# Homo sapiens CFAP298-TCP10L readthrough (CFAP298-TCP10L)

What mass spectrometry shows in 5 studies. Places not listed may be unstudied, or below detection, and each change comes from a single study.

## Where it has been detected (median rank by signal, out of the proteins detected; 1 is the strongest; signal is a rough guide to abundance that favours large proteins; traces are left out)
  iPSC-derived dopaminergic neurons  no. 1500 of 8800 (1 study)
  MAST109 cells  no. 4000 of 8700 (1 study)
  Mast97 cells  no. 4400 of 8700 (1 study)
  KCNR cells  no. 4500 of 8700 (1 study)
  hESC-derived organoids  no. 4300 of 7200 (1 study)
  white matter  no. 4600 of 6900 (1 study)

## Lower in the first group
  heat shock (0 h recovery) vs mock shock [NP-40-soluble proteins of human K562 cells]: 1.7-fold (n=3)
  heat shock (1 h recovery) vs mock shock [NP-40-soluble proteins of human K562 cells]: 1.4-fold (n=3)
  heat shock (2 h recovery) vs mock shock [NP-40-soluble proteins of human K562 cells]: 1.3-fold (n=3)
  heat shock (3 h recovery) vs mock shock [NP-40-soluble proteins of human K562 cells]: 1.5-fold (n=3)